== Caenorhabditis elegans CELE_F20A1.1 (Secreted protein) ==

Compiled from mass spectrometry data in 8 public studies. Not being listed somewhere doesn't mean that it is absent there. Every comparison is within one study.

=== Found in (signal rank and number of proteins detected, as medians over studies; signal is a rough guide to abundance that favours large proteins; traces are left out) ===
- whole animal; #1400 of 4100 (2 studies, 1400 to 1500)
- whole body; #1800 of 4900 (2 studies, 1800 to 1900)
- larva; #2000 of 3300 (1 study)
- young adult; #3200 of 4900 (1 study)

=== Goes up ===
- UV-B (60 mJ/cm2, 6 h) vs mock treatment [whole L1 larvae of Caenorhabditis elegans (wild type N2)]: 1.6x (n=5)
- UV-B (60 mJ/cm2, 6 h) vs mock treatment [whole L1 larvae of Caenorhabditis elegans lin-52(n771) mutants]: 1.6x (n=5)
- adult day 12 vs adult day 2, both control RNAi [whole adult Caenorhabditis elegans worms fed E. coli HT115]: 1.7x (n=5)

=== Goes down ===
- day 15 vs day 1 of adulthood, wild type [whole adult C. elegans worms]: 2.7x (n=4)